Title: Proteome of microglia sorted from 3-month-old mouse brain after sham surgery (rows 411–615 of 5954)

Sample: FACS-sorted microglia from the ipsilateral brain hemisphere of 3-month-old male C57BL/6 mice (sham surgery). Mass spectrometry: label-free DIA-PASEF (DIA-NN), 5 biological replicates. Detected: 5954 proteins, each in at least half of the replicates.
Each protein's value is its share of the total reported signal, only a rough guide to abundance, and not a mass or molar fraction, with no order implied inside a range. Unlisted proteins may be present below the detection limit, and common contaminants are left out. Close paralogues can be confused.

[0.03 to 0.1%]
gene	protein
Acaa2	3-ketoacyl-CoA thiolase, mitochondrial
Acadm	Medium-chain specific acyl-CoA dehydrogenase, mitochondrial
Akr1a1	Aldo-keto reductase family 1 member A1
Alb	Albumin
Aldh9a1	4-trimethylaminobutyraldehyde dehydrogenase
Anp32e	Acidic leucine-rich nuclear phosphoprotein 32 family member E
Anxa1	Annexin A1
Anxa7	Annexin A7
Api5	Apoptosis inhibitor 5
Arpc4	Actin-related protein 2/3 complex subunit 4
Arpc5	Actin-related protein 2/3 complex subunit 5
Asph	Aspartyl/asparaginyl beta-hydroxylase
Atp1a2	Sodium/potassium-transporting ATPase subunit alpha-2
Atp1b1	Sodium/potassium-transporting ATPase subunit beta-1
Atp5f1c	ATP synthase F(1) complex subunit gamma, mitochondrial
Atp5f1e	ATP synthase F(1) complex subunit epsilon, mitochondrial
Atp5mf	ATP synthase F(0) complex subunit f, mitochondrial
Atp5pb	ATP synthase peripheral stalk subunit b, mitochondrial
Atp5po	ATP synthase peripheral stalk subunit OSCP, mitochondrial
Bacc1	BPTF-associated chromatin complex component 1
Bcap31	B-cell receptor-associated protein 31
Brk1	Protein BRICK1
Btf3l4	Transcription factor BTF3 homolog 4
C1qc	Complement C1q subcomponent subunit C
Calu	Calumenin
Camk1	Calcium/calmodulin-dependent protein kinase type 1
Capg	Macrophage-capping protein
Caprin1	Caprin-1
Capza1	F-actin-capping protein subunit alpha-1
Cat	Catalase
Cbx1	Chromobox protein homolog 1
Cct8	T-complex protein 1 subunit theta
Cd180	CD180 antigen
Cdc42	Cell division control protein 42 homolog
Celf2	CUGBP Elav-like family member 2
Cenpv	Centromere protein V
Chmp1b1	Charged multivesicular body protein 1B1
Chmp4b	Charged multivesicular body protein 4b
Cmpk1	UMP-CMP kinase
Cnp	2',3'-cyclic-nucleotide 3'-phosphodiesterase
Cnpy3	Protein canopy homolog 3
Cpsf1	Cleavage and polyadenylation specificity factor subunit 1
Cpsf6	Cleavage and polyadenylation specificity factor subunit 6
Crocc	Rootletin
Cstb	Cystatin-B
Ctsa	Lysosomal protective protein
Cyb5b	Cytochrome b5 type B
Dazap1	DAZ-associated protein 1
Dcps	m7GpppX diphosphatase
Ddost	Dolichyl-diphosphooligosaccharide--protein glycosyltransferase 48 kDa subunit
Dek	Protein DEK
Dguok	Deoxyguanosine kinase, mitochondrial
Dld	Dihydrolipoyl dehydrogenase, mitochondrial
Dynlrb1	Dynein light chain roadblock-type 1
Eef1g	Elongation factor 1-gamma
Ehd4	EH domain-containing protein 4
Eif1	Eukaryotic translation initiation factor 1
Eif4a3	Eukaryotic initiation factor 4A-III
Elmo1	Engulfment and cell motility protein 1
Elob	Elongin-B
Epb41l2	Band 4.1-like protein 2
Erlin2	Erlin-2
Exosc3	Exosome complex component RRP40
Fabp5	Fatty acid-binding protein 5
Fkbp1a	Peptidyl-prolyl cis-trans isomerase FKBP1A
Gatd3	Glutamine amidotransferase-like class 1 domain-containing protein 3, mitochondrial
Get3	ATPase GET3
Gja1	Gap junction alpha-1 protein
Glod4	Glyoxalase domain-containing protein 4
Gmfb	Glia maturation factor beta
Gnb1	Guanine nucleotide-binding protein G(I)/G(S)/G(T) subunit beta-1
Gng12	Guanine nucleotide-binding protein G(I)/G(S)/G(O) subunit gamma-12
Gng5	Guanine nucleotide-binding protein G(I)/G(S)/G(O) subunit gamma-5
Grb2	Growth factor receptor-bound protein 2
Hcfc1	Host cell factor 1
Hdlbp	Vigilin
Hk2	Hexokinase-2
Hmox2	Heme oxygenase 2
Hp1bp3	Heterochromatin protein 1-binding protein 3
Hprt1	Hypoxanthine-guanine phosphoribosyltransferase
Idh1	Isocitrate dehydrogenase [NADP] cytoplasmic
Idh2	Isocitrate dehydrogenase [NADP], mitochondrial
Khdrbs3	KH domain-containing, RNA-binding, signal transduction-associated protein 3
Kpna3	Importin subunit alpha-4
Lsm3	U6 snRNA-associated Sm-like protein LSm3
Lsm6	U6 snRNA-associated Sm-like protein LSm6
Lsm7	U6 snRNA-associated Sm-like protein LSm7
Luc7l2	Putative RNA-binding protein Luc7-like 2
Lzic	Protein LZIC
Man2b1	Lysosomal alpha-mannosidase
Manf	Mesencephalic astrocyte-derived neurotrophic factor
Mapk1	Mitogen-activated protein kinase 1
Mapk3	Mitogen-activated protein kinase 3
Matr3	Matrin-3
Mtdh	Protein LYRIC
Myl1	Myosin light chain 1/3, skeletal muscle isoform
Ndufa13	NADH dehydrogenase [ubiquinone] 1 alpha subcomplex subunit 13
Ndufb10	NADH dehydrogenase [ubiquinone] 1 beta subcomplex subunit 10
Ndufb3	NADH dehydrogenase [ubiquinone] 1 beta subcomplex subunit 3
Ndufs1	NADH-ubiquinone oxidoreductase 75 kDa subunit, mitochondrial
Ndufs3	NADH dehydrogenase [ubiquinone] iron-sulfur protein 3, mitochondrial
Ndufs5	NADH dehydrogenase [ubiquinone] iron-sulfur protein 5
Ndufv2	NADH dehydrogenase [ubiquinone] flavoprotein 2, mitochondrial
Nedd8	Ubiquitin-like protein NEDD8
Nsfl1c	NSFL1 cofactor p47
Nudt21	Cleavage and polyadenylation specificity factor subunit 5
P2ry12	P2Y purinoceptor 12
Pabpn1	Polyadenylate-binding protein 2
Pacsin2	Protein kinase C and casein kinase substrate in neurons protein 2
Pak2	Serine/threonine-protein kinase PAK 2
Pea15	Astrocytic phosphoprotein PEA-15
Pgam1	Phosphoglycerate mutase 1
Pgd	6-phosphogluconate dehydrogenase, decarboxylating
Pgrmc1	Membrane-associated progesterone receptor component 1
Phgdh	D-3-phosphoglycerate dehydrogenase
Picalm	Phosphatidylinositol-binding clathrin assembly protein
Pigs	GPI-anchor transamidase component PIGS
Ppp1ca	Serine/threonine-protein phosphatase PP1-alpha catalytic subunit
Prdx6	Peroxiredoxin-6
Psma1	Proteasome subunit alpha type-1
Psma4	Proteasome subunit alpha type-4
Psmb10	Proteasome subunit beta type-10
Psmb2	Proteasome subunit beta type-2
Psmd4	26S proteasome non-ATPase regulatory subunit 4
Pspc1	Paraspeckle component 1
Pura	Transcriptional activator protein Pur-alpha
Qdpr	Dihydropteridine reductase
Rab18	Ras-related protein Rab-18
Rab2a	Ras-related protein Rab-2A
Rab5a	Ras-related protein Rab-5A
Rack1	Small ribosomal subunit protein RACK1
Rad23b	UV excision repair protein RAD23 homolog B
Raly	RNA-binding protein Raly
Rangap1	Ran GTPase-activating protein 1
Rnh1	Ribonuclease inhibitor
Rpl12	Large ribosomal subunit protein uL11
Rpl18	Large ribosomal subunit protein eL18
Rpl26	Large ribosomal subunit protein uL24
Rpl38	Large ribosomal subunit protein eL38
Rpl6	Large ribosomal subunit protein eL6
Rpl9	Large ribosomal subunit protein uL6
Rpn2	Dolichyl-diphosphooligosaccharide--protein glycosyltransferase subunit 2
Rprd1b	Regulation of nuclear pre-mRNA domain-containing protein 1B
Rps10	Small ribosomal subunit protein eS10
Rps13	Small ribosomal subunit protein uS15
Rps15a	Small ribosomal subunit protein uS8
Rps16	Small ribosomal subunit protein uS9
Rps27l	Small ribosomal subunit protein eS27-like
Rps28	Small ribosomal subunit protein eS28
Rps4x	Small ribosomal subunit protein eS4
Rps6ka1	Ribosomal protein S6 kinase alpha-1
Rps8	Small ribosomal subunit protein eS8
Rps9	Small ribosomal subunit protein uS4
RTRAF	RNA transcription, translation and transport factor protein
Ruvbl1	RuvB-like 1
Ruvbl2	RuvB-like 2
S100a11	Protein S100-A11
S100a14	Protein S100-A14
Samhd1	Deoxynucleoside triphosphate triphosphohydrolase SAMHD1
Sdha	Succinate dehydrogenase [ubiquinone] flavoprotein subunit, mitochondrial
Sf3b2	Splicing factor 3B subunit 2
Sf3b3	Splicing factor 3B subunit 3
Sf3b4	Splicing factor 3B subunit 4
Sh3glb1	Endophilin-B1
Slc25a4	ADP/ATP translocase 1
Smap2	Stromal membrane-associated protein 2
Snrpa1	U2 small nuclear ribonucleoprotein A'
Snx5	Sorting nexin-5
Sri	Sorcin
Sting1	Stimulator of interferon genes protein
Stip1	Stress-induced-phosphoprotein 1
Suclg2	Succinate--CoA ligase [GDP-forming] subunit beta, mitochondrial
Tagln2	Transgelin-2
Thrap3	Thyroid hormone receptor-associated protein 3
Tmem109	Voltage-gated monoatomic cation channel TMEM109
Tmem119	Transmembrane protein 119
Tor1aip1	Torsin-1A-interacting protein 1
Tpd52l2	Tumor protein D54
Tppp	Tubulin polymerization-promoting protein
Tpr	Nucleoprotein TPR
Tubb3	Tubulin beta-3 chain
Tufm	Elongation factor Tu, mitochondrial
Txndc12	Thioredoxin domain-containing protein 12
Uba1	Ubiquitin-like modifier-activating enzyme 1
Ube2d2b	Ubiquitin-conjugating enzyme E2 D2B
Ufm1	Ubiquitin-fold modifier 1
Uqcrc2	Cytochrome b-c1 complex subunit 2, mitochondrial
Uqcrfs1	Cytochrome b-c1 complex subunit Rieske, mitochondrial
Usp5	Ubiquitin carboxyl-terminal hydrolase 5
Vamp2	Vesicle-associated membrane protein 2
Vamp8	Vesicle-associated membrane protein 8
Vdac3	Non-selective voltage-gated ion channel VDAC3

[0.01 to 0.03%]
gene	description
Fcgr2	Low affinity immunoglobulin gamma Fc region receptor II
Glul	Glutamine synthetase
Mbnl1	Muscleblind-like protein 1
Mcfd2	Multiple coagulation factor deficiency protein 2 homolog
Naaa	N-acylethanolamine-hydrolyzing acid amidase
Necap2	Adaptin ear-binding coat-associated protein 2
Npl	N-acetylneuraminate lyase
Pdhb	Pyruvate dehydrogenase E1 component subunit beta, mitochondrial
Ppm1g	Protein phosphatase 1G
Rpl27a	Large ribosomal subunit protein uL15
Sf3a3	Splicing factor 3A subunit 3
Vapb	Vesicle-associated membrane protein-associated protein B
Vwa5a	von Willebrand factor A domain-containing protein 5A